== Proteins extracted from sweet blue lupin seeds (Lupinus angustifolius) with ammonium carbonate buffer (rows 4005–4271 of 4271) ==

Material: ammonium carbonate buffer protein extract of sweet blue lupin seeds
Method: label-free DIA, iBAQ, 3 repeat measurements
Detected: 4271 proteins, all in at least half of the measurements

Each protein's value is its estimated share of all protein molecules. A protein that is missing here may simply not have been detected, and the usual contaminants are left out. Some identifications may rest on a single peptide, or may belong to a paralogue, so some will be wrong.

4005. TanjilG_12978 (Nicotinamide-nucleotide adenylyltransferase): 0.23 ppm
4006. TanjilG_29934 (starch synthase): 0.23 ppm
4007. TanjilG_05686 (non-specific serine/threonine protein kinase): 0.23 ppm
4008. TanjilG_32831 (Uncharacterized protein): 0.23 ppm
4009. TanjilG_08782 (Uncharacterized protein): 0.23 ppm
4010. TanjilG_04126 (BIG2 domain-containing protein): 0.22 ppm
4011. TanjilG_06809 (non-specific serine/threonine protein kinase): 0.22 ppm
4012. TanjilG_08792 (ENTH domain-containing protein): 0.22 ppm
4013. A0A1J7FP43 (Uncharacterized protein): 0.22 ppm
4014. TanjilG_10336 (Thioredoxin domain-containing protein): 0.22 ppm, seen in 2 of 3
4015. A0A4P1QW59 (Endoglucanase): 0.22 ppm
4016. TanjilG_22893 (UBA domain-containing protein): 0.22 ppm
4017. TanjilG_11551 (Uncharacterized protein): 0.22 ppm
4018. A0A394DJE5 (Large ribosomal subunit protein bL27c): 0.22 ppm
4019. TanjilG_19118 (Cellulose synthase-like protein E1): 0.21 ppm
4020. TanjilG_30219 (V-type proton ATPase subunit a): 0.21 ppm
4021. TanjilG_07578 (Serine/threonine-protein kinase TOR): 0.21 ppm
4022. TanjilG_23179 (Sec1 family domain-containing protein): 0.21 ppm
4023. TanjilG_16861 (XS domain-containing protein): 0.21 ppm
4024. TanjilG_18877 (Folylpolyglutamate synthase): 0.21 ppm
4025. A0A1J7HZD3 (low-specificity L-threonine aldolase): 0.21 ppm
4026. TanjilG_23400 (Translocon-associated protein subunit alpha): 0.21 ppm
4027. TanjilG_23268 (Uncharacterized protein): 0.21 ppm
4028. TanjilG_31304 (Enoyl reductase (ER) domain-containing protein): 0.21 ppm
4029. TanjilG_13666 (Peptidase M20 dimerisation domain-containing protein): 0.21 ppm
4030. TanjilG_25942 (ubiquitinyl hydrolase 1): 0.2 ppm
4031. TanjilG_29550 (Molybdopterin biosynthesis protein CNX1): 0.2 ppm
4032. TanjilG_22161 (Importin N-terminal domain-containing protein): 0.2 ppm
4033. TanjilG_04159 (Uncharacterized protein): 0.2 ppm
4034. TanjilG_06143 (RNA polymerase II-associated protein 1 C-terminal domain-containing protein): 0.2 ppm
4035. A0A1J7GGI2 (Formamidase): 0.2 ppm
4036. TanjilG_04303 (non-specific serine/threonine protein kinase): 0.2 ppm
4037. TanjilG_09506 (SRP54-type proteins GTP-binding domain-containing protein): 0.2 ppm
4038. TanjilG_20809 (PB1 domain-containing protein): 0.2 ppm
4039. TanjilG_08427 (GPI transamidase component PIG-S): 0.2 ppm
4040. TanjilG_08880 (Coiled-coil domain-containing protein 86): 0.2 ppm
4041. TanjilG_04820 (Uncharacterized protein): 0.19 ppm
4042. TanjilG_12326 (1,4-alpha-glucan-branching enzyme 1, chloroplastic/amyloplastic): 0.19 ppm
4043. TanjilG_32811 (Pectinesterase inhibitor domain-containing protein): 0.19 ppm
4044. TanjilG_07372 (MYND-type domain-containing protein): 0.19 ppm, seen in 2 of 3
4045. TanjilG_32866 (Calcium load-activated calcium channel): 0.19 ppm
4046. TanjilG_14263 (5-methyltetrahydropteroyltriglutamate--homocysteine S-methyltransferase): 0.19 ppm
4047. TanjilG_08816 (peptidylprolyl isomerase): 0.19 ppm
4048. TanjilG_08714 (Sec39 domain-containing protein): 0.18 ppm
4049. TanjilG_05860 (Uncharacterized protein): 0.18 ppm
4050. TanjilG_01509 (Nicastrin): 0.18 ppm
4051. TanjilG_13982 (CWF21 domain-containing protein): 0.18 ppm
4052. TanjilG_23275 (Translation initiation factor IF-2, mitochondrial): 0.18 ppm
4053. TanjilG_04391 (Ig-like domain-containing protein): 0.18 ppm
4054. TanjilG_03236 (Uncharacterized protein): 0.18 ppm
4055. A0A1J7HU28 (Nuclear/nucleolar GTPase 2): 0.18 ppm
4056. TanjilG_24213 (Transmembrane protein): 0.18 ppm
4057. TanjilG_07123 (LysM domain-containing protein): 0.18 ppm
4058. TanjilG_29253 (caffeate O-methyltransferase): 0.18 ppm, seen in 2 of 3
4059. TanjilG_31361 (RNA helicase): 0.18 ppm
4060. TanjilG_07037 (MIF4G domain-containing protein): 0.17 ppm, seen in 2 of 3
4061. A0A1J7IAT6 (AP-3 complex subunit delta): 0.17 ppm, seen in 2 of 3
4062. TanjilG_21922 (Ubiquitin fusion degradation protein): 0.17 ppm
4063. TanjilG_22257 (Golgi apparatus membrane protein TVP23): 0.17 ppm
4064. TanjilG_31238 (RNase H type-1 domain-containing protein): 0.17 ppm
4065. TanjilG_27735 (AP-4 complex subunit epsilon): 0.17 ppm
4066. TanjilG_25117 (Uncharacterized protein): 0.17 ppm, seen in 2 of 3
4067. TanjilG_16149 (peroxidase): 0.17 ppm, seen in 2 of 3
4068. A0A1J7FNR8 (Peptidyl-prolyl cis-trans isomerase): 0.17 ppm
4069. TanjilG_15421 (Poly [ADP-ribose] polymerase): 0.16 ppm, seen in 2 of 3
4070. TanjilG_25728 (Methyltransferase): 0.16 ppm
4071. TanjilG_24216 (Peptidase S9 prolyl oligopeptidase catalytic domain-containing protein): 0.16 ppm
4072. TanjilG_17302 (Putative rRNA methyltransferase): 0.16 ppm
4073. A0A4P1QPT6 (Tyrosinase copper-binding domain-containing protein): 0.16 ppm
4074. TanjilG_24358 (Ribosomal protein L1): 0.16 ppm, seen in 2 of 3
4075. TanjilG_26206 (DNA replication licensing factor MCM5): 0.16 ppm
4076. TanjilG_14206 (acetyl-CoA C-acyltransferase): 0.16 ppm
4077. TanjilG_05157 (Conserved oligomeric Golgi complex subunit 1): 0.16 ppm
4078. TanjilG_32294 (Pentacotripeptide-repeat region of PRORP domain-containing protein): 0.16 ppm
4079. TanjilG_32972 (Uncharacterized protein): 0.16 ppm
4080. TanjilG_24068 (Deoxyuridine 5'-triphosphate nucleotidohydrolase): 0.16 ppm
4081. A0A1J7HAC4 (Calcium-transporting ATPase): 0.16 ppm
4082. TanjilG_26119 (HP domain-containing protein): 0.16 ppm, seen in 2 of 3
4083. TanjilG_23923 (Histone-lysine N-methyltransferase): 0.16 ppm, seen in 2 of 3
4084. TanjilG_17737 (MHD domain-containing protein): 0.16 ppm
4085. TanjilG_29162 (Importin N-terminal domain-containing protein): 0.15 ppm
4086. TanjilG_12295 (NADH dehydrogenase [ubiquinone] 1 beta subcomplex subunit 9): 0.15 ppm
4087. TanjilG_12589 (Symplekin/Pta1 N-terminal domain-containing protein): 0.15 ppm
4088. TanjilG_30071 (MMS19 nucleotide excision repair protein): 0.15 ppm, seen in 2 of 3
4089. TanjilG_23217 (COI1 F-box domain-containing protein): 0.15 ppm
4090. TanjilG_23630 (UDP-glucuronate decarboxylase): 0.15 ppm
4091. TanjilG_09629 (aspartate carbamoyltransferase): 0.15 ppm
4092. TanjilG_19134 (Neutral ceramidase): 0.15 ppm
4093. TanjilG_29907 (CRAL-TRIO domain-containing protein): 0.15 ppm
4094. A0A1J7IK83 (SAM domain-containing protein): 0.15 ppm
4095. TanjilG_01792 (Uncharacterized protein): 0.15 ppm, seen in 2 of 3
4096. TanjilG_06443 (GDSL esterase/lipase): 0.15 ppm
4097. A0A1J7GQ95 (Glutaredoxin domain-containing protein): 0.14 ppm
4098. TanjilG_17992 (UDP-glucose 4-epimerase): 0.14 ppm, seen in 2 of 3
4099. TanjilG_03857 (Ubiquitin-like domain-containing protein): 0.14 ppm
4100. A0A1J7G6H5 (C2 domain-containing protein): 0.14 ppm
4101. TanjilG_21498 (Lipoxygenase): 0.14 ppm
4102. TanjilG_26789 (DNA damage-binding protein 1): 0.14 ppm
4103. TanjilG_10417 (RINT1-like protein MAG2): 0.14 ppm
4104. TanjilG_27822 (Uncharacterized protein): 0.14 ppm
4105. TanjilG_14253 (glutamate--tRNA ligase): 0.14 ppm
4106. A0A4P1QWV2 (Delta-aminolevulinic acid dehydratase): 0.14 ppm
4107. A0A1J7FM17 (PWWP domain-containing protein): 0.14 ppm
4108. TanjilG_31174 (Gamma-tubulin complex component): 0.14 ppm
4109. TanjilG_20994 (Calcium permeable stress-gated cation channel 1): 0.14 ppm
4110. TanjilG_18677 (glutathione transferase): 0.13 ppm
4111. A0A4P1RB20 (Histone deacetylase interacting domain-containing protein): 0.13 ppm
4112. A0A4P1QR35 (Uncharacterized protein): 0.13 ppm, seen in 2 of 3
4113. TanjilG_10855 (CYRIA/CYRIB Rac1 binding domain-containing protein): 0.13 ppm
4114. TanjilG_14768 (ATOZI1): 0.13 ppm
4115. TanjilG_07492 (Protein transport protein SEC23): 0.13 ppm, seen in 2 of 3
4116. TanjilG_11511 (Uncharacterized protein): 0.13 ppm
4117. TanjilG_08956 (separase): 0.13 ppm
4118. TanjilG_05362 (Squalene synthase): 0.13 ppm
4119. TanjilG_11887 (Cysteine synthase): 0.12 ppm
4120. TanjilG_17407 (Uncharacterized protein): 0.12 ppm
4121. TanjilG_26717 (DNA polymerase): 0.12 ppm
4122. TanjilG_13926 (Translation initiation factor eIF2B subunit alpha): 0.12 ppm
4123. A0A4P1R252 (Putative translocase): 0.12 ppm
4124. TanjilG_07235 (Terpene cyclase/mutase family member): 0.12 ppm
4125. TanjilG_16583 (xyloglucan:xyloglucosyl transferase): 0.12 ppm, seen in 2 of 3
4126. TanjilG_27814 (Uncharacterized protein): 0.12 ppm
4127. A0A4P1QU50 (GRIP domain-containing protein): 0.12 ppm
4128. TanjilG_18629 (Poly [ADP-ribose] polymerase): 0.12 ppm
4129. TanjilG_00184 (Photosystem I P700 chlorophyll a apoprotein A1): 0.12 ppm
4130. TanjilG_16317 (Coatomer subunit beta'): 0.12 ppm
4131. TanjilG_10097 (Amidase domain-containing protein): 0.11 ppm, seen in 2 of 3
4132. TanjilG_07918 (MPN domain-containing protein): 0.11 ppm
4133. TanjilG_31797 (Uncharacterized protein): 0.11 ppm, seen in 2 of 3
4134. TanjilG_31008 (Pentacotripeptide-repeat region of PRORP domain-containing protein): 0.11 ppm
4135. TanjilG_13334 (MBD domain-containing protein): 0.11 ppm
4136. TanjilG_23680 (Serine/threonine-protein phosphatase): 0.11 ppm
4137. TanjilG_13807 (non-specific serine/threonine protein kinase): 0.11 ppm
4138. TanjilG_01445 (non-specific serine/threonine protein kinase): 0.11 ppm, seen in 2 of 3
4139. TanjilG_21279 (Uncharacterized protein): 0.11 ppm
4140. TanjilG_29781 (Post-GPI attachment to proteins factor 3): 0.1 ppm
4141. TanjilG_31329 (C2 domain-containing protein): 0.1 ppm
4142. A0A1J7GR25 (Cytochrome c domain-containing protein): 0.1 ppm
4143. TanjilG_20527 (Vacuolar protein sorting-associated protein 11 homolog): 0.1 ppm
4144. TanjilG_21572 (Conserved oligomeric Golgi complex subunit 4): 0.1 ppm
4145. TanjilG_32975 (alpha-galactosidase): 0.1 ppm
4146. TanjilG_02905 (SEC7 domain-containing protein): 0.1 ppm
4147. A0A1J7GWC2 (Protein kinase domain-containing protein): 0.1 ppm
4148. A0A1J7G0I7 (Protein kinase domain-containing protein): 0.099 ppm
4149. TanjilG_27252 (Tyrosine decarboxylase): 0.099 ppm
4150. TanjilG_17549 (Helicase ATP-binding domain-containing protein): 0.098 ppm
4151. TanjilG_12344 (Endoplasmin homolog): 0.096 ppm
4152. A0A1J7GZB2 (U3 small nucleolar RNA-associated protein 18 homolog): 0.096 ppm, seen in 2 of 3
4153. A0A1J7FWJ3 (Uncharacterized protein): 0.095 ppm
4154. TanjilG_12673 (VPS9 domain-containing protein): 0.095 ppm
4155. A0A1J7HJS3 (CTLH domain-containing protein): 0.093 ppm, seen in 2 of 3
4156. A0A1J7GNA3 (Chromatin-remodeling complex ATPase): 0.092 ppm
4157. TanjilG_31942 (Tyrosine specific protein phosphatases domain-containing protein): 0.091 ppm
4158. TanjilG_20135 (SLH domain-containing protein): 0.09 ppm, seen in 2 of 3
4159. A0A394CW04 (BSD domain-containing protein): 0.089 ppm
4160. TanjilG_13230 (Dihydrolipoamide acetyltransferase component of pyruvate dehydrogenase complex): 0.088 ppm
4161. A0A394DE15 (Endoplasmic reticulum transmembrane protein): 0.087 ppm
4162. TanjilG_28034 (Anaphase-promoting complex subunit 2): 0.085 ppm
4163. TanjilG_07066 (Peptidase S8/S53 domain-containing protein): 0.085 ppm
4164. A0A1J7HGB4 (ABC transporter domain-containing protein): 0.083 ppm
4165. TanjilG_26429 (Tudor domain-containing protein): 0.081 ppm
4166. TanjilG_02866 (RRM domain-containing protein): 0.079 ppm
4167. TanjilG_11047 (C2 domain-containing protein): 0.078 ppm
4168. TanjilG_25315 (Ribosomal protein/NADH dehydrogenase domain-containing protein): 0.077 ppm
4169. TanjilG_25584 (AP-1 complex subunit gamma): 0.077 ppm, seen in 2 of 3
4170. TanjilG_28471 (Phosphoglycerate mutase-like protein): 0.076 ppm
4171. A0A1J7HFT6 (alpha,alpha-trehalose-phosphate synthase (UDP-forming)): 0.074 ppm, seen in 2 of 3
4172. TanjilG_19693 (Replication factor C subunit 1): 0.072 ppm, seen in 2 of 3
4173. A0A4P1QX23 (SCP domain-containing protein): 0.071 ppm
4174. TanjilG_08503 (RING-type domain-containing protein): 0.07 ppm
4175. TanjilG_08706 (K Homology domain-containing protein): 0.07 ppm
4176. TanjilG_24035 (Clathrin heavy chain): 0.069 ppm
4177. TanjilG_32830 (Exocyst complex component Sec8): 0.068 ppm
4178. TanjilG_24808 (Uncharacterized protein): 0.061 ppm, seen in 2 of 3
4179. TanjilG_09095 (Ku domain-containing protein): 0.058 ppm
4180. TanjilG_04012 (Pentacotripeptide-repeat region of PRORP domain-containing protein): 0.055 ppm, seen in 2 of 3
4181. A0A1J7HSZ5 (non-specific serine/threonine protein kinase): 0.055 ppm, seen in 2 of 3
4182. TanjilG_18887 (Immediate early response 3-interacting protein 1): 0.054 ppm
4183. TanjilG_22958 (PHP): 0.053 ppm, seen in 2 of 3
4184. TanjilG_05913 (DUF3730 domain-containing protein): 0.052 ppm, seen in 2 of 3
4185. TanjilG_24066 (26S proteasome regulatory subunit 6B homolog): 0.052 ppm
4186. TanjilG_26396 (Uncharacterized protein): 0.052 ppm
4187. TanjilG_11224 (Pre-rRNA-processing protein RIX1 N-terminal domain-containing protein): 0.051 ppm
4188. TanjilG_12640 (JmjC domain-containing protein): 0.051 ppm, seen in 2 of 3
4189. TanjilG_07364 (C3H1-type domain-containing protein): 0.051 ppm, seen in 2 of 3
4190. A0A1J7I999 (Ubiquitin carboxyl-terminal hydrolase): 0.051 ppm, seen in 2 of 3
4191. TanjilG_11508 (RRM domain-containing protein): 0.051 ppm
4192. TanjilG_31108 (NIF system FeS cluster assembly NifU C-terminal domain-containing protein): 0.05 ppm
4193. TanjilG_04138 (Polyribonucleotide nucleotidyltransferase 2, mitochondrial): 0.05 ppm, seen in 2 of 3
4194. TanjilG_02382 (Isopentenyl phosphate kinase): 0.049 ppm
4195. TanjilG_27026 (CG-1 domain-containing protein): 0.049 ppm
4196. TanjilG_11353 (RING-type E3 ubiquitin transferase): 0.048 ppm, seen in 2 of 3
4197. A0A1J7GST8 (Uncharacterized protein): 0.048 ppm
4198. TanjilG_23090 (glucan endo-1,3-beta-D-glucosidase): 0.047 ppm
4199. TanjilG_14341 (DUF538 domain-containing protein): 0.046 ppm
4200. TanjilG_20176 (Helicase ATP-binding domain-containing protein): 0.045 ppm, seen in 2 of 3
4201. TanjilG_25443 (Disease resistance R13L4/SHOC-2-like LRR domain-containing protein): 0.045 ppm, seen in 2 of 3
4202. TanjilG_25789 (DNA-directed RNA polymerases I and III subunit RPAC1): 0.045 ppm
4203. TanjilG_19574 (Translation factor GUF1 homolog, chloroplastic): 0.044 ppm, seen in 2 of 3
4204. TanjilG_21689 (Mediator of RNA polymerase II transcription subunit 16): 0.044 ppm
4205. TanjilG_25280 (Eukaryotic translation initiation factor 4G): 0.043 ppm
4206. TanjilG_30844 (Carboxypeptidase): 0.043 ppm
4207. TanjilG_18460 (Heparanase-like protein 1): 0.042 ppm
4208. TanjilG_08919 (DNA-directed RNA polymerase subunit): 0.04 ppm
4209. TanjilG_09130 (Pentacotripeptide-repeat region of PRORP domain-containing protein): 0.04 ppm
4210. TanjilG_08751 (Midasin): 0.039 ppm
4211. TanjilG_21205 (Cupin type-1 domain-containing protein): 0.039 ppm
4212. TanjilG_23286 (Protein NAP1): 0.039 ppm, seen in 2 of 3
4213. TanjilG_12801 (DUF538 family protein): 0.037 ppm
4214. TanjilG_25458 (DNA-directed RNA polymerase subunit): 0.034 ppm
4215. TanjilG_17172 (DNA-directed RNA polymerase subunit): 0.034 ppm, seen in 2 of 3
4216. accD (Acetyl-CoA carboxylase beta subunit): 0.033 ppm
4217. TanjilG_21363 (Nucleoporin Nup88): 0.032 ppm, seen in 2 of 3
4218. TanjilG_24453 (alpha-1,2-Mannosidase): 0.029 ppm, seen in 2 of 3
4219. A0A1J7HFY2 (YTH domain-containing family protein): 0.028 ppm, seen in 2 of 3
4220. TanjilG_17511 (TATA-binding protein-associated factor BTAF1): 0.028 ppm
4221. TanjilG_21503 (Protein YIP): 0.028 ppm
4222. TanjilG_03610 (Tr-type G domain-containing protein): 0.027 ppm
4223. TanjilG_00534 (FKBP12-interacting protein of 37 kDa): 0.022 ppm, seen in 2 of 3
4224. A0A394DBS1 (DM2 domain-containing protein): 0.02 ppm
4225. TanjilG_03945 (Kinesin-like protein KIN-10A): 0.019 ppm, seen in 2 of 3
4226. TanjilG_08796 (THO complex subunit 2): 0.018 ppm, seen in 2 of 3
4227. TanjilG_00687 (Protein transport protein Sec61 subunit gamma): 0.015 ppm
4228. TanjilG_05868 (NADH dehydrogenase [ubiquinone] 1 beta subcomplex subunit 10-B): 0.012 ppm
4229. A0A1J7HTL1 (UDP-glucuronate decarboxylase): 0.012 ppm
4230. TanjilG_28180 (Knottin scorpion toxin-like domain-containing protein): 0.012 ppm
4231. TanjilG_14880 (Hyccin): 0.01 ppm
4232. TanjilG_00906 (MSP domain-containing protein): 0.01 ppm
4233. TanjilG_27980 (Glycosyl transferase family 28 C-terminal domain-containing protein): 0.0093 ppm
4234. TanjilG_11456 (Beta-carotene isomerase D27-like C-terminal domain-containing protein): 0.0092 ppm
4235. TanjilG_08212 (Sialate O-acetylesterase domain-containing protein): 0.0082 ppm
4236. TanjilG_12789 (G3BP-like protein): 0.0054 ppm, seen in 2 of 3
4237. TanjilG_03091 (Xyloglucan endotransglucosylase/hydrolase): 0.0053 ppm
4238. TanjilG_29357 (V-type proton ATPase subunit C): 0.0051 ppm
4239. TanjilG_08494 (Uncharacterized protein): 0.005 ppm
4240. TanjilG_09803 (WPP domain-containing protein): 0.0044 ppm
4241. TanjilG_20568 (Phosphoribosylglycinamide formyltransferase, chloroplastic): 0.0043 ppm
4242. TanjilG_10062 (Uncharacterized protein): 0.004 ppm
4243. TanjilG_04545 (NADH dehydrogenase [ubiquinone] 1 beta subcomplex subunit 10-B): 0.0035 ppm
4244. A0A1J7FPE0 (Ubiquitin carboxyl-terminal hydrolase): 0.0033 ppm
4245. TanjilG_25312 (SAM domain-containing protein): 0.003 ppm
4246. TanjilG_08905 (DUF3741 domain-containing protein): 0.0028 ppm
4247. TanjilG_08856 (COX assembly mitochondrial protein): 0.0025 ppm
4248. TanjilG_14460 (glutathione transferase): 0.0023 ppm
4249. TanjilG_19732 (intramembrane prenyl-peptidase Rce1): 0.0019 ppm
4250. TanjilG_12769 (DNA/RNA-binding protein Alba-like domain-containing protein): 0.0019 ppm, seen in 2 of 3
4251. A0A1J7GQG1 (Uncharacterized protein): 0.0014 ppm
4252. A0A1J7HWZ0 (J domain-containing protein): 0.0014 ppm, seen in 2 of 3
4253. TanjilG_31125 (AB hydrolase-1 domain-containing protein): 0.0013 ppm
4254. TanjilG_26376 (Methyltransferase type 11 domain-containing protein): 0.0013 ppm
4255. TanjilG_06520 (Peroxisome biogenesis protein 22): 0.0013 ppm
4256. TanjilG_02987 (CL1): 0.0012 ppm, seen in 2 of 3
4257. TanjilG_13035 (RING-Gid-type domain-containing protein): 0.001 ppm
4258. TanjilG_32246 (Maspardin): 0.00078 ppm, seen in 2 of 3
4259. TanjilG_01320 (mRNA-decapping enzyme-like protein): 0.00029 ppm, seen in 2 of 3
4260. TanjilG_31578 (RING-type E3 ubiquitin transferase): 0.00026 ppm
4261. TanjilG_07664 (Thioredoxin-like protein HCF164, chloroplastic): 0.00024 ppm
4262. TanjilG_09677 (Uncharacterized protein): 0.00022 ppm, seen in 2 of 3
4263. TanjilG_04014 (Pre-mRNA cleavage factor Im 25 kDa subunit): 0.00019 ppm
4264. TanjilG_17834 (Uncharacterized protein): 0.000047 ppm
4265. A0A4P1QZG2 (Pollen allergen Ole e 1 family): 0.000045 ppm
4266. TanjilG_23809 (60S acidic ribosomal protein P0): 0.000045 ppm
4267. TanjilG_00907 (CRAL-TRIO domain-containing protein): 0.000042 ppm
4268. TanjilG_24286 (protein-serine/threonine phosphatase): 0.000041 ppm
4269. TanjilG_28016 (Enoyl reductase (ER) domain-containing protein): 0.000041 ppm
4270. TanjilG_09910 (DRBM domain-containing protein): 0.000041 ppm
4271. A0A4P1QT97 (Major facilitator superfamily (MFS) profile domain-containing protein): 0.000021 ppm